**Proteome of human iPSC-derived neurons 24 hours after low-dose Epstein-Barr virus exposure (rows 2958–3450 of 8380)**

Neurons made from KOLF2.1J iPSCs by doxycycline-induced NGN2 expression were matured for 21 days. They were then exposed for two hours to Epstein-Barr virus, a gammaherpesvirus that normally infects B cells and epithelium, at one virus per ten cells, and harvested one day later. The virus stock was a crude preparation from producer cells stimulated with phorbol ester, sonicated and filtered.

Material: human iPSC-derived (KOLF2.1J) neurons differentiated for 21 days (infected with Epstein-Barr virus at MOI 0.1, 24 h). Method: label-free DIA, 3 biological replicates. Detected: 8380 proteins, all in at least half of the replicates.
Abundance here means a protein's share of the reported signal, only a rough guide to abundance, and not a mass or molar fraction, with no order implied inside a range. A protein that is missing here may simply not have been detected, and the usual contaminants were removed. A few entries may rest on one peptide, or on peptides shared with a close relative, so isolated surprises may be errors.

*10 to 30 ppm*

| gene | organism |
| --- | --- |
| AAAS | Homo sapiens |
| ABCF3 | Homo sapiens |
| ABHD11 | Homo sapiens |
| ABLIM2 | Homo sapiens |
| ABRAXAS2 | Homo sapiens |
| ACTN2 | Homo sapiens |
| ADGB | Homo sapiens |
| ADGRL3 | Homo sapiens |
| AGO1 | Homo sapiens |
| AGPAT5 | Homo sapiens |
| AKAP8L | Homo sapiens |
| AKAP9 | Homo sapiens |
| AKT3 | Homo sapiens |
| ALDH1L1/ALDH1L2 | Homo sapiens |
| ALG2 | Homo sapiens |
| ALG5 | Homo sapiens |
| ALS2 | Homo sapiens |
| AMT | Homo sapiens |
| ANKHD1/ANKRD17 | Homo sapiens |
| ANKRD50 | Homo sapiens |
| ANKZF1 | Homo sapiens |
| ANTXR1/ANTXR2 | Homo sapiens |
| APBB1 | Homo sapiens |
| ARFGEF3 | Homo sapiens |
| ARGLU1 | Homo sapiens |
| ARHGAP32 | Homo sapiens |
| ARHGEF11 | Homo sapiens |
| ARHGEF18 | Homo sapiens |
| ARID1A | Homo sapiens |
| ARID1B | Homo sapiens |
| ARL10 | Homo sapiens |
| ARL2BP | Homo sapiens |
| ARMC9 | Homo sapiens |
| ARMH3 | Homo sapiens |
| ARPC1B | Homo sapiens |
| ARPIN | Homo sapiens |
| ARPP19 | Homo sapiens |
| ASCC3 | Homo sapiens |
| ASH2L | Homo sapiens |
| ASPH | Homo sapiens |
| ASRGL1 | Homo sapiens |
| ATE1 | Homo sapiens |
| ATG2B | Homo sapiens |
| ATP6AP2 | Homo sapiens |
| ATRX | Homo sapiens |
| AVL9 | Homo sapiens |
| B4GAT1 | Homo sapiens |
| BAG1 | Homo sapiens |
| BAIAP2 | Homo sapiens |
| BAX | Homo sapiens |
| BCL7B/BCL7C/BCL7A | Homo sapiens |
| BDH1 | Homo sapiens |
| BRCC3 | Homo sapiens |
| BRD4 | Homo sapiens |
| BRIX1 | Homo sapiens |
| BSN | Homo sapiens |
| BTF3 | Homo sapiens |
| BYSL | Homo sapiens |
| C2CD2L | Homo sapiens |
| CAMLG | Homo sapiens |
| CAND2 | Homo sapiens |
| CARMIL2 | Homo sapiens |
| CARMIL3 | Homo sapiens |
| CASKIN1 | Homo sapiens |
| CD151 | Homo sapiens |
| CDC16 | Homo sapiens |
| CDC23 | Homo sapiens |
| CDC42EP4 | Homo sapiens |
| CDK9 | Homo sapiens |
| CELF2 | Homo sapiens |
| CEP97 | Homo sapiens |
| CERS1 | Homo sapiens |
| CERS4 | Homo sapiens |
| CERT1 | Homo sapiens |
| CFDP1 | Homo sapiens |
| CHD7 | Homo sapiens |
| CHD8 | Homo sapiens |
| CHML | Homo sapiens |
| CHMP5 | Homo sapiens |
| CLDN6 | Homo sapiens |
| CLIP3 | Homo sapiens |
| CLNS1A | Homo sapiens |
| CLPX | Homo sapiens |
| CLTA | Homo sapiens |
| CLVS1 | Homo sapiens |
| CNNM2 | Homo sapiens |
| CNOT3 | Homo sapiens |
| CNPY2 | Homo sapiens |
| CNR1 | Homo sapiens |
| CNTN5 | Homo sapiens |
| COA7 | Homo sapiens |
| COASY | Homo sapiens |
| COG2 | Homo sapiens |
| COLGALT1 | Homo sapiens |
| COPS7A | Homo sapiens |
| COX7A2L | Homo sapiens |
| CPSF2 | Homo sapiens |
| CPT1C | Homo sapiens |
| CPVL | Homo sapiens |
| CRNKL1 | Homo sapiens |
| CRYZL1 | Homo sapiens |
| CSTF1 | Homo sapiens |
| CSTF3 | Homo sapiens |
| CTR9 | Homo sapiens |
| CTSL | Homo sapiens |
| CYLD | Homo sapiens |
| DACH1 | Homo sapiens |
| DBP | Human herpesvirus 1 |
| DCC | Homo sapiens |
| DCUN1D2/DCUN1D1 | Homo sapiens |
| DDHD2 | Homo sapiens |
| DGKE | Homo sapiens |
| DHX29 | Homo sapiens |
| DHX57 | Homo sapiens |
| DISP2 | Homo sapiens |
| DMXL1 | Homo sapiens |
| DNAJC10 | Homo sapiens |
| DNAJC19 | Homo sapiens |
| DNER | Homo sapiens |
| DNMT1 | Homo sapiens |
| DNPH1 | Homo sapiens |
| DOCK4 | Homo sapiens |
| DPCD | Homo sapiens |
| DPF2/DPF1/KAT6B/… | Homo sapiens |
| DPH5 | Homo sapiens |
| DPP7 | Homo sapiens |
| DTNA | Homo sapiens |
| DUSP12 | Homo sapiens |
| DVL1 | Homo sapiens |
| DYNLT3 | Homo sapiens |
| EARS2 | Homo sapiens |
| EEA1 | Homo sapiens |
| EHBP1 | Homo sapiens |
| EIF1B/EIF1 | Homo sapiens |
| EIPR1 | Homo sapiens |
| ELP3 | Homo sapiens |
| EMC4 | Homo sapiens |
| EMC8 | Homo sapiens |
| EML2 | Homo sapiens |
| EPB41L2 | Homo sapiens |
| EPHA6/EPHA5/EPHA3 | Homo sapiens |
| EPHB1 | Homo sapiens |
| ERC2 | Homo sapiens |
| ERLEC1 | Homo sapiens |
| ESYT2 | Homo sapiens |
| EVI5L | Homo sapiens |
| EXOSC10 | Homo sapiens |
| EXOSC8 | Homo sapiens |
| FABP6 | Homo sapiens |
| FADS1 | Homo sapiens |
| FAM3C | Homo sapiens |
| FBXL18 | Homo sapiens |
| FERRY3 | Homo sapiens |
| FHIP2A | Homo sapiens |
| FITM2 | Homo sapiens |
| FLNB | Homo sapiens |
| FMC1 | Homo sapiens |
| FOXRED1 | Homo sapiens |
| FRG1 | Homo sapiens |
| GABRB3 | Homo sapiens |
| GAK | Homo sapiens |
| GALNT16 | Homo sapiens |
| GATM | Homo sapiens |
| GBA2 | Homo sapiens |
| GBF1 | Homo sapiens |
| GCH1 | Homo sapiens |
| GCLC | Homo sapiens |
| GEMIN4 | Homo sapiens |
| GEMIN5 | Homo sapiens |
| GFOD1 | Homo sapiens |
| GGT7 | Homo sapiens |
| GIGYF2 | Homo sapiens |
| GIPC1/GIPC3 | Homo sapiens |
| GLS2 | Homo sapiens |
| GNB5 | Homo sapiens |
| GNE | Homo sapiens |
| GNG3 | Homo sapiens |
| GOLGA3 | Homo sapiens |
| GOLGA7/GOLGA7B | Homo sapiens |
| GOLPH3 | Homo sapiens |
| GPC6 | Homo sapiens |
| GPM6B | Homo sapiens |
| GRAMD1A | Homo sapiens |
| GTF3C5 | Homo sapiens |
| GUCY1B1 | Homo sapiens |
| GYG1 | Homo sapiens |
| GYG2 | Homo sapiens |
| HAX1 | Homo sapiens |
| HCCS | Homo sapiens |
| HDHD3 | Homo sapiens |
| HEATR1 | Homo sapiens |
| HECTD3 | Homo sapiens |
| HERC1 | Homo sapiens |
| HIKESHI | Homo sapiens |
| HLA-G | Homo sapiens |
| HLCS | Homo sapiens |
| HMG20A | Homo sapiens |
| HOMER1 | Homo sapiens |
| HPF1 | Homo sapiens |
| HYCC2 | Homo sapiens |
| IDE | Homo sapiens |
| IER3IP1 | Homo sapiens |
| IFT25 | Homo sapiens |
| IGBP1 | Homo sapiens |
| IGSF8 | Homo sapiens |
| ILKAP | Homo sapiens |
| INPP5A | Homo sapiens |
| ISCA1 | Homo sapiens |
| JMJD6 | Homo sapiens |
| JMJD7 | Homo sapiens |
| KAZN | Homo sapiens |
| KCMF1 | Homo sapiens |
| KCTD12 | Homo sapiens |
| KDSR | Homo sapiens |
| KHDRBS3 | Homo sapiens |
| KLHL9/KLHL13 | Homo sapiens |
| LDB1 | Homo sapiens |
| LIPA | Homo sapiens |
| LPCAT3 | Homo sapiens |
| LPGAT1 | Homo sapiens |
| LSM1 | Homo sapiens |
| MAGED4 | Homo sapiens |
| MAL2 | Homo sapiens |
| MANF | Homo sapiens |
| MAP2K7 | Homo sapiens |
| MAPK15 | Homo sapiens |
| MAPKAPK5 | Homo sapiens |
| MCM6 | Homo sapiens |
| MDN1 | Homo sapiens |
| MEMO1 | Homo sapiens |
| MET | Homo sapiens |
| METTL13 | Homo sapiens |
| METTL14 | Homo sapiens |
| METTL9 | Homo sapiens |
| Mgu | Homo sapiens |
| MICAL3 | Homo sapiens |
| MICOS13 | Homo sapiens |
| MMAB | Homo sapiens |
| MOB2 | Homo sapiens |
| MOB3A | Homo sapiens |
| MON2 | Homo sapiens |
| MPI | Homo sapiens |
| MRE11 | Homo sapiens |
| MROH1 | Homo sapiens |
| MRPL10 | Homo sapiens |
| MRPL14 | Homo sapiens |
| MRPL2 | Homo sapiens |
| MRPL23 | Homo sapiens |
| MRPL28 | Homo sapiens |
| MRPL54 | Homo sapiens |
| MRPS21 | Homo sapiens |
| MRPS31 | Homo sapiens |
| MRPS35 | Homo sapiens |
| MTOR | Homo sapiens |
| MYCBP2 | Homo sapiens |
| NAA25 | Homo sapiens |
| NAA30 | Homo sapiens |
| NAGA | Homo sapiens |
| NCBP3 | Homo sapiens |
| NDN | Homo sapiens |
| NDUFA7 | Homo sapiens |
| NDUFAF2 | Homo sapiens |
| NDUFAF4 | Homo sapiens |
| NDUFB11 | Homo sapiens |
| NELFCD | Homo sapiens |
| NELFE | Homo sapiens |
| NF2 | Homo sapiens |
| NFS1 | Homo sapiens |
| NGLY1 | Homo sapiens |
| NIFK | Homo sapiens |
| NOC3L | Homo sapiens |
| NOP2 | Homo sapiens |
| NOSIP | Homo sapiens |
| NR6A1 | Homo sapiens |
| NRBP2 | Homo sapiens |
| NRM | Homo sapiens |
| NT5C | Homo sapiens |
| NT5DC1 | Homo sapiens |
| NT5DC3 | Homo sapiens |
| NTNG2 | Homo sapiens |
| NUDT14 | Homo sapiens |
| NUDT19 | Homo sapiens |
| NUP188 | Homo sapiens |
| NUP214 | Homo sapiens |
| NUP43 | Homo sapiens |
| OGFR | Homo sapiens |
| OPCML | Homo sapiens |
| OSBP2 | Homo sapiens |
| OSBPL5 | Homo sapiens |
| OTULIN | Homo sapiens |
| PAK4 | Homo sapiens |
| PAK5/PAK4 | Homo sapiens |
| PALM | Homo sapiens |
| PANK1 | Homo sapiens |
| PARD6B/PARD6G | Homo sapiens |
| PBRM1 | Homo sapiens |
| PCDHA2/PCDHA5 | Homo sapiens |
| PCNP | Homo sapiens |
| PDCD10 | Homo sapiens |
| PDCD11 | Homo sapiens |
| PDCD2L | Homo sapiens |
| PDCD5 | Homo sapiens |
| PDCL | Homo sapiens |
| PEX5 | Homo sapiens |
| PFDN1 | Homo sapiens |
| PFKFB4 | Homo sapiens |
| PHIP/BRWD1 | Homo sapiens |
| PIAS4 | Homo sapiens |
| PIK3C2B | Homo sapiens |
| PIK3CA | Homo sapiens |
| PIK3R1 | Homo sapiens |
| PITPNM2 | Homo sapiens |
| PLCB4 | Homo sapiens |
| PLPP6 | Homo sapiens |
| PLRG1 | Homo sapiens |
| PMEL | Homo sapiens |
| PMM2 | Homo sapiens |
| PNPLA6 | Homo sapiens |
| POFUT1 | Homo sapiens |
| POLB | Homo sapiens |
| POMGNT2 | Homo sapiens |
| PON1 | Homo sapiens |
| POU3F2 | Homo sapiens |
| PPFIA1 | Homo sapiens |
| PPIL4 | Homo sapiens |
| PPP1R12A | Homo sapiens |
| PPP1R8 | Homo sapiens |
| PPP1R9A | Homo sapiens |
| PPP4C | Homo sapiens |
| PPP6R2 | Homo sapiens |
| PRKAA2 | Homo sapiens |
| PRPF3 | Homo sapiens |
| PRRC2B | Homo sapiens |
| PSD3 | Homo sapiens |
| PSME4 | Homo sapiens |
| PTDSS2 | Homo sapiens |
| PTK7 | Homo sapiens |
| PTMA | Homo sapiens |
| PTN | Homo sapiens |
| PTPN12 | Homo sapiens |
| PTPRA | Homo sapiens |
| PTPRG | Homo sapiens |
| PTPRO | Homo sapiens |
| PUM1 | Homo sapiens |
| PUM3 | Homo sapiens |
| PWP2 | Homo sapiens |
| QTRT2 | Homo sapiens |
| RAB24 | Homo sapiens |
| RAB6D/RAB6C | Homo sapiens |
| RABEP1 | Homo sapiens |
| RABGEF1 | Homo sapiens |
| RAD50 | Homo sapiens |
| RAF1 | Homo sapiens |
| RANBP3 | Homo sapiens |
| RBBP7 | Homo sapiens |
| RBM10/RBM5 | Homo sapiens |
| RBM15 | Homo sapiens |
| RBM5 | Homo sapiens |
| RBM6 | Homo sapiens |
| RCN1 | Homo sapiens |
| RCOR2 | Homo sapiens |
| RDH13 | Homo sapiens |
| RDH14 | Homo sapiens |
| RETREG2 | Homo sapiens |
| RETSAT | Homo sapiens |
| RFC4 | Homo sapiens |
| RFC5 | Homo sapiens |
| RIMBP2 | Homo sapiens |
| RIPOR1 | Homo sapiens |
| RNF20 | Homo sapiens |
| ROCK2 | Homo sapiens |
| RPAP3 | Homo sapiens |
| RPLP2 | Homo sapiens |
| RPRD1A | Homo sapiens |
| RPS4Y1 | Homo sapiens |
| RPS6KA1 | Homo sapiens |
| RPTOR | Homo sapiens |
| RRP1B | Homo sapiens |
| RRS1 | Homo sapiens |
| RTL8B/RTL8A/RTL8C | Homo sapiens |
| RUFY1 | Homo sapiens |
| RUNDC3B | Homo sapiens |
| SAA4 | Homo sapiens |
| SART1 | Homo sapiens |
| SCAI | Homo sapiens |
| SCAPER | Homo sapiens |
| SCLY | Homo sapiens |
| SDHC | Homo sapiens |
| SDK1 | Homo sapiens |
| SELENBP1 | Homo sapiens |
| SERPINB6/SERPINB8 | Homo sapiens |
| SERPINI1 | Homo sapiens |
| SETD3 | Homo sapiens |
| SH2B1 | Homo sapiens |
| SH3BP4 | Homo sapiens |
| SHANK2 | Homo sapiens |
| SIGMAR1 | Homo sapiens |
| SIRT3 | Homo sapiens |
| SLC12A6 | Homo sapiens |
| SLC12A7 | Homo sapiens |
| SLC25A23 | Homo sapiens |
| SLC25A46 | Homo sapiens |
| SLC39A10 | Homo sapiens |
| SLC39A7 | Homo sapiens |
| SLIT1 | Homo sapiens |
| SLTM | Homo sapiens |
| SMG8 | Homo sapiens |
| SMPD4 | Homo sapiens |
| SMYD5 | Homo sapiens |
| SNF8 | Homo sapiens |
| SNX17 | Homo sapiens |
| SPG21 | Homo sapiens |
| SPIRE1 | Homo sapiens |
| SPTLC1 | Homo sapiens |
| SRPK1 | Homo sapiens |
| SRRM1 | Homo sapiens |
| STAT1 | Homo sapiens |
| STK38 | Homo sapiens |
| STX5 | Homo sapiens |
| SV2B | Homo sapiens |
| SVBP | Homo sapiens |
| SYMPK | Homo sapiens |
| SYT3 | Homo sapiens |
| TARS2 | Homo sapiens |
| TBC1D15 | Homo sapiens |
| TBC1D7 | Homo sapiens |
| TECPR1 | Homo sapiens |
| TENM2 | Homo sapiens |
| TFB1M | Homo sapiens |
| TGFBRAP1 | Homo sapiens |
| THNSL1 | Homo sapiens |
| THOP1 | Homo sapiens |
| THUMPD3 | Homo sapiens |
| TIGAR | Homo sapiens |
| TIMM23B/TIMM23 | Homo sapiens |
| TIMMDC1 | Homo sapiens |
| TIMP2 | Homo sapiens |
| TMEM128 | Homo sapiens |
| TMEM178B | Homo sapiens |
| TMEM198 | Homo sapiens |
| TMEM201 | Homo sapiens |
| TMSB15B/TMSB15A | Homo sapiens |
| TOM1L2 | Homo sapiens |
| TOMM20 | Homo sapiens |
| TOR1A | Homo sapiens |
| TPM1 | Homo sapiens |
| TPMT | Homo sapiens |
| TRAF6 | Homo sapiens |
| TRAPPC12 | Homo sapiens |
| TRAPPC2B/TRAPPC2 | Homo sapiens |
| TRAPPC6B | Homo sapiens |
| TTC28 | Homo sapiens |
| TTC9C | Homo sapiens |
| TTL | Homo sapiens |
| TUBGCP3 | Homo sapiens |
| TUSC2 | Homo sapiens |
| TXLNA | Homo sapiens |
| UAP1 | Homo sapiens |
| UBE4A | Homo sapiens |
| UFL1 | Homo sapiens |
| UL48 | Human herpesvirus 1 |
| ULK3 | Homo sapiens |
| UNC119 | Homo sapiens |
| UNG | Homo sapiens |
| UPF3B | Homo sapiens |
| VASP | Homo sapiens |
| VAV2 | Homo sapiens |
| VCAN | Homo sapiens |
| VGF | Homo sapiens |
| VPS28 | Homo sapiens |
| VPS39 | Homo sapiens |
| VPS41 | Homo sapiens |
| VPS52 | Homo sapiens |
| WDR11 | Homo sapiens |
| WDR20 | Homo sapiens |
| WDR41 | Homo sapiens |
| WDR6 | Homo sapiens |
| WIPF2 | Homo sapiens |
| WNK3 | Homo sapiens |
| XAB2 | Homo sapiens |
| XXYLT1 | Homo sapiens |
| YME1L1 | Homo sapiens |
| YTHDC1 | Homo sapiens |
| ZC3H4 | Homo sapiens |
| ZC3H7B | Homo sapiens |
| ZC3HC1 | Homo sapiens |
| ZMYM2 | Homo sapiens |
| ZMYM3 | Homo sapiens |
| ZMYND8 | Homo sapiens |
| ZNF579 | Homo sapiens |
| ZNF706 | Homo sapiens |
| ZRANB2 | Homo sapiens |
| ZW10 | Homo sapiens |